## Arabidopsis thaliana TOL9, TOM1-like protein 9

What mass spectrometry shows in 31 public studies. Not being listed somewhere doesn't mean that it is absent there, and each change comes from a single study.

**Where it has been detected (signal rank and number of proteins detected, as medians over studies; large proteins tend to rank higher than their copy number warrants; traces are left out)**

- rosette | #1600 of 3800 (3 studies, 1300 to 2500)
- root | #2900 of 7100 (4 studies, 1600 to 3800)
- seedling | #2400 of 5000 (9 studies, middle half 2000 to 2700)
- mature pollen | #2200 of 3700 (1 study)
- cell suspension culture | #2600 of 4800 (1 study)
- whole plant | #2500 of 4300 (3 studies, 880 to 3000)
- cultured cells | #2800 of 5100 (2 studies, 2000 to 3500)
- seed | #3600 of 7800 (1 study)
- shoot | #3100 of 5200 (2 studies, 3000 to 3100)

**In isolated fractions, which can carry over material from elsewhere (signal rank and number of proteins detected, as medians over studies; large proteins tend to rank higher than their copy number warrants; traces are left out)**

- cultured cells, clathrin-coated vesicles | #52 of 3400 (1 study)
- cell suspension culture, soluble fraction | #1800 of 6000 (1 study)

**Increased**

- Arabidopsis thaliana plants | nitrogen starvation vs control with nitrogen, in atg5 knockout | 6× (n=4)
- Arabidopsis thaliana plants | nitrogen starvation vs control with nitrogen, in atg7 knockout | 13× (n=4)
- Arabidopsis thaliana plants | nitrogen starvation vs control with nitrogen, in atg8 nine-gene mutant | 37× (n=4)

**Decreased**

- rosette leaves of 7-week-old Arabidopsis thaliana Col-0 plants grown in short days | gnat7 knockout vs wild type | 1.6× (n=4)
- whole seedlings of Arabidopsis thaliana Col-0 grown 3 days in the dark | 72 h white light vs 0 h (etiolated) | 3× (n=3)
- whole seedlings of Arabidopsis thaliana Col-0 grown 3 days in the dark | 96 h white light vs 0 h (etiolated) | 3.5× (n=3)

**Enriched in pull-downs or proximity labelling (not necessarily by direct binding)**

- streptavidin pull-downs from roots of Arabidopsis thaliana seedlings fed biotin | CASP1-TurboID vs cytosolic TurboID | 51× (n=3)
- streptavidin pull-downs from roots of Arabidopsis thaliana seedlings fed biotin | CASP1-TurboID vs plasma membrane TurboID (SYP122) | 9.3× (n=3)
- anti-FLAG pull-downs from roots of Arabidopsis thaliana fei1fei2 seedlings | FLAG-tagged wild-type HSP70-1 pull-down vs untagged control | quantified only in HSP70-1 WT bait (n=6)
- click-enriched newly synthesized proteins from Arabidopsis thaliana seedlings | AHA-labelled click enrichment vs no-AHA control | 2.7× (n=4)